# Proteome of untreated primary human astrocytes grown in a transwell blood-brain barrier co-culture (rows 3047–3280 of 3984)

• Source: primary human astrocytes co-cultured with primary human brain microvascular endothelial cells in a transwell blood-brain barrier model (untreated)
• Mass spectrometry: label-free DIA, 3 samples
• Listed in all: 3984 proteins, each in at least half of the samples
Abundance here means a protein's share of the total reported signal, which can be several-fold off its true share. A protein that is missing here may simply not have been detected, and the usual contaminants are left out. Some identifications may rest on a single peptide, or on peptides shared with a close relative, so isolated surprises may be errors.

PTPRE: 29 ppm; CPT2: 29 ppm; RRP15: 29 ppm; WDR26: 29 ppm; NBAS: 29 ppm; IVNS1ABP: 29 ppm; MICAL2: 29 ppm; DNAJC16: 29 ppm; PC: 29 ppm; MTR: 28 ppm; MLPH: 28 ppm; PRPSAP1: 28 ppm; NDUFA10: 28 ppm.
LSM12: 28 ppm; THUMPD3: 28 ppm; LYRM4: 28 ppm; NIFK: 28 ppm; RALB: 28 ppm; PDHX: 28 ppm; FRMD8: 28 ppm; DAB2: 28 ppm; ECI2: 28 ppm; APOL1: 28 ppm; LUC7L: 28 ppm; RHOB: 28 ppm; CPSF6: 28 ppm.
LGMN: 28 ppm; FBLN1: 28 ppm; WDR6: 28 ppm; POGLUT3: 28 ppm; CCDC22: 28 ppm; IKBKG: 28 ppm; AASDHPPT: 28 ppm; CLCC1: 28 ppm; TAF10: 28 ppm; EP300/CREBBP: 28 ppm; RXRB: 28 ppm; MMUT: 28 ppm; THOC6: 28 ppm.
WDR11: 28 ppm; CAVIN3: 28 ppm; FKBP7: 28 ppm; AXL: 28 ppm; ADAM15: 28 ppm; VPS11: 28 ppm; RPAP3: 28 ppm; MFN2: 28 ppm; VRK1: 28 ppm; GSTT2/GSTT2B: 28 ppm; VPS53: 28 ppm; NOL10: 28 ppm; EIF1B/EIF1: 28 ppm.
UBE4A: 28 ppm; ANO10: 28 ppm; VPS41: 27 ppm; LSM14A: 27 ppm; AAK1: 27 ppm; SEL1L: 27 ppm; SETD3: 27 ppm; WNK1: 27 ppm; CLN5: 27 ppm; TM9SF1: 27 ppm; PHLDA1: 27 ppm; CASP7: 27 ppm; DNAJB2: 27 ppm.
EXOC3: 27 ppm; PALS2: 27 ppm; GNPNAT1: 27 ppm; THUMPD1: 27 ppm; MRPS35: 27 ppm; PPP1R9B: 27 ppm; MRPS2: 27 ppm; KLC4: 27 ppm; LARP4B: 27 ppm; AGPAT2: 27 ppm; LTBP3: 27 ppm; MAP4K5: 27 ppm; SLC12A9: 27 ppm.
TMEM30A: 27 ppm; CHPF: 27 ppm; PKD2: 27 ppm; MRPS7: 27 ppm; ERGIC2: 27 ppm; SUN1: 27 ppm; CISD2: 27 ppm; MFF: 27 ppm; RBPMS: 27 ppm; PPIL4: 27 ppm; DGUOK: 27 ppm; CUL7: 27 ppm; GOLGA5: 27 ppm.
PEX14: 27 ppm; RABGEF1: 27 ppm; CARD19: 27 ppm; MPRIP: 27 ppm; DGKA: 27 ppm; RNF7: 27 ppm; PIP4P2: 27 ppm; UBE2O: 27 ppm; HPSE: 27 ppm; NMRAL1: 27 ppm; PUDP: 27 ppm; HIBCH: 27 ppm; NBR1: 27 ppm.
ATP5MJ: 27 ppm; NAA35: 27 ppm; HIBADH: 27 ppm; HIP1: 27 ppm; MFN1: 27 ppm; RPP30: 26 ppm; EML3: 26 ppm; RETREG2: 26 ppm; CC2D1B: 26 ppm; USP8: 26 ppm; PLAUR: 26 ppm; SERINC1: 26 ppm; ALDH16A1: 26 ppm.
LRRC17: 26 ppm; MIX23: 26 ppm; POLR2A: 26 ppm; THYN1: 26 ppm; TRIM5: 26 ppm; TGOLN2: 26 ppm; LBH: 26 ppm; SMG9: 26 ppm; RNF170: 26 ppm; CLASP1: 26 ppm; AQP7: 26 ppm; SMARCA5: 26 ppm; QTRT1: 26 ppm.
FKBP11: 26 ppm; PRKD2: 26 ppm; ASPG: 26 ppm; ACAN: 26 ppm; CLPB: 26 ppm; RPS19BP1: 26 ppm; GEMIN5: 26 ppm; STRIP1: 26 ppm; MICOS10: 26 ppm; GPC1: 26 ppm; CLPTM1: 26 ppm; ARSA: 26 ppm; PTPRJ: 26 ppm.
LPIN1: 25 ppm; FNDC3B: 25 ppm; RRP1B: 25 ppm; APOBEC3C: 25 ppm; FLAD1: 25 ppm; THOC3: 25 ppm; KRR1: 25 ppm; SLC67A1: 25 ppm; RAB22A: 25 ppm; USP39: 25 ppm; CTSC: 25 ppm; SHISA4: 25 ppm; POP1: 25 ppm.
NUP153: 25 ppm; TAP2: 25 ppm; GON7: 25 ppm; TRIM2: 25 ppm; FBXO30: 25 ppm; GOLPH3: 25 ppm; MRPS22: 25 ppm; IFT27: 25 ppm; ITFG1: 25 ppm; SQOR: 25 ppm; METTL9: 25 ppm; PRP4K: 25 ppm; APOOL: 25 ppm.
FYCO1: 25 ppm; VPS51: 25 ppm; NEK6: 25 ppm; MTA2: 25 ppm; CBX1: 25 ppm; NRBP2: 25 ppm; DPY30: 25 ppm; BCKDK: 25 ppm; INTS5: 25 ppm; NCAPD2: 25 ppm; RAB12: 25 ppm; ZC3H7B: 25 ppm; NKRF: 25 ppm.
UBE3C: 25 ppm; NXF1: 25 ppm; MPZL1: 25 ppm; RNF167: 25 ppm; ENDOG: 25 ppm; LXN: 25 ppm; PPP1R8: 25 ppm; USP47: 25 ppm; CAPN7: 25 ppm; DRAP1: 25 ppm; MON2: 25 ppm; RBM15: 25 ppm; ANK1: 25 ppm.
SAP30BP: 24 ppm; PAPSS2: 24 ppm; ICAM1: 24 ppm; CCDC86: 24 ppm; UBE3A: 24 ppm; GALNS: 24 ppm; PIH1D1: 24 ppm; ADD3: 24 ppm; ZNF579: 24 ppm; MOV10: 24 ppm; GATAD2A: 24 ppm; ANK2: 24 ppm; HTATIP2: 24 ppm.
PIK3R4: 24 ppm; NUDT1: 24 ppm; RFC3: 24 ppm; PDP1: 24 ppm; LRBA: 24 ppm; NCOA5: 24 ppm; OS9: 24 ppm; XAB2: 24 ppm; STXBP3: 24 ppm; PDE4DIP: 24 ppm; NUDT16L1: 24 ppm; NACC1: 24 ppm; RANBP3: 24 ppm.
PDPR: 24 ppm; SPHK1: 24 ppm; CA2: 24 ppm; DNAJC9: 24 ppm; SHTN1: 24 ppm; PYCR3: 24 ppm; TMEM192: 24 ppm; TJP2: 24 ppm; ANKLE2: 24 ppm; ELMO2: 24 ppm; NACAD: 23 ppm; PUS1: 23 ppm; YBX3: 23 ppm.